Mitochondrial-processing peptidase subunit beta (PMPCB), Gallus gallus

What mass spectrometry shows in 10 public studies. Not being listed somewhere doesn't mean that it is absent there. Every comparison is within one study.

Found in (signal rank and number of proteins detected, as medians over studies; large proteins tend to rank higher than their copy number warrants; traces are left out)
- DT40 cells [no. 930 of 5100 (2 studies, 890 to 960)]
- chondrogenic micromass culture [no. 1200 of 5900 (1 study)]
- liver [no. 1100 of 3300 (2 studies, 850 to 1300)]
- midbrain [no. 1500 of 5800 (1 study)]
- brain [no. 1900 of 6300 (1 study)]
- bursa of Fabricius (Gallus gallus with Reticuloendotheliosis virus) [no. 1900 of 5600 (1 study)]
- embryonic fibroblasts [no. 1400 of 2300 (1 study)]

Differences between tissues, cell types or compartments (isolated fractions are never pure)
- migrasomes (trypsin) vs cell body — Gallus gallus embryo cells — 2.2-fold higher (n=2)